**ARHGAP29 – Rho GTPase-activating protein 29 in Bos taurus**

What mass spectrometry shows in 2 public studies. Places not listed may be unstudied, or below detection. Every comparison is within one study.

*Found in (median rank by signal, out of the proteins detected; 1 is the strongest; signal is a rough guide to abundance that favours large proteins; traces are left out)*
• MDBK cells — no. 1000 of 3100 (1 study)
• MDBK cells (Bos taurus with Caprine alphaherpesvirus 1) — no. 1100 of 3100 (1 study)
• endometrial epithelial cells — no. 1000 of 1700 (1 study)